# Methionine aminopeptidase 1 (METAP1), Bos taurus

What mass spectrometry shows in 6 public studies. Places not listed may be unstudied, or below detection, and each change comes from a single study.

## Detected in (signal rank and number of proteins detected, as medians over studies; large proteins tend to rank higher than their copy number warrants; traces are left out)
rumen epithelium [#1100 of 3000 (1 study)]
submandibular gland [#1300 of 3100 (1 study)]
granulosa cells [#1800 of 4100 (1 study)]
MDBK cells [#1900 of 3100 (1 study)]
anterior pituitary [#2200 of 3800 (1 study)]
MDBK cells (Bos taurus with Caprine alphaherpesvirus 1) [#2000 of 3100 (1 study)]
myoblasts [#3300 of 4800 (1 study)]